Title: Mesocricetus auratus Bckdhb 3-methyl-2-oxobutanoate dehydrogenase (2-methylpropanoyl-transferring)

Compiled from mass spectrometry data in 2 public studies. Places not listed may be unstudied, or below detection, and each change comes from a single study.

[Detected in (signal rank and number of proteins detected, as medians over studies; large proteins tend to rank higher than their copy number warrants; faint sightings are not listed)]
  inferior colliculus  no. 1800 of 5000 (1 study)
  BHK-21 cells  no. 3600 of 7000 (1 study)

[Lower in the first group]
  4 °C cold exposure vs 37 °C, in hamster BHK-21 fibroblast cells: 1.5-fold (n=4)